Title: Acid-extracted nuclear proteins of human H9 embryonic stem cells at passage 9 of naive conversion versus primed cells

H9 human embryonic stem cells were moved from primed Essential 8 culture into enhanced naive human stem cell medium. This medium contains inhibitors of MEK, GSK3, p38, JNK, PKC and Wnt signalling plus LIF and activin A, and by around passage 9 the cells approach a stable naive state. Acid-extracted histones and co-extracted basic nuclear proteins from these cells were compared with those of primed cells by label-free mass spectrometry.

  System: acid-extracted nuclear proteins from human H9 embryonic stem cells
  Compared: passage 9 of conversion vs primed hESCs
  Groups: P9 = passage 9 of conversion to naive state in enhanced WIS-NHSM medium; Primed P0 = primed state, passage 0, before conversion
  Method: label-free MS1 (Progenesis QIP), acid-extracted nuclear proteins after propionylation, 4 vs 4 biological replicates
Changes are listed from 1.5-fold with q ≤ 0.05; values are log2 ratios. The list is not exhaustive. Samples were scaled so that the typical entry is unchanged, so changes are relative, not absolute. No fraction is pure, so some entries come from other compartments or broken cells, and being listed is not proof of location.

Of 114 proteins compared, 11 were higher and 15 lower in “P9” than in “Primed P0”.

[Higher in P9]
gene,log2_fold_change,consistent_replicates
H1-1,+7.1,4/4
VIM/DES,+5.6,4/4
DDX27,+2.8,4/4
CMC1,+2.4,4/4
RBMX/RBMXL1,+2.0,4/4
RPS27A/UBA52,+1.6,4/4
RPL35,+1.3,4/4
COX5A,+1.2,4/4
TFAM,+1.1,4/4
RPL36,+0.7,4/4
RPL19,+0.7,4/4

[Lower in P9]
gene_name,log2_fold_change,consistent_replicates
CBX5,-3.9,4/4
NUCKS1,-3.3,4/4
MACROH2A2,-2.7,4/4
MACROH2A1,-2.5,4/4
H1-10,-1.8,4/4
HMGA2,-1.7,4/4
PSIP1,-1.5,4/4
THRAP3,-1.3,4/4
SFPQ,-1.0,4/4
HMGN2,-1.0,4/4
H1-2,-0.9,4/4
ACTB/ACTA2,-0.7,4/4
H3C1/H3-4/H3-5,-0.7,4/4
HMGN1,-0.6,4/4
ATP5IF1,-0.6,4/4

Several mitochondrial proteins rise, including the mitochondrial transcription factor TFAM, the cytochrome c oxidase subunit COX5A and the assembly factor CMC1, alongside several ribosomal proteins. This fits the shift toward oxidative metabolism and higher protein synthesis in naive cells. HP1α (CBX5), NUCKS1 and both macroH2A variants drop markedly, while histone H1.1 and vimentin rise from barely measurable levels, so their large folds are imprecise. The four replicates per state are parallel cultures of the single H9 cell line.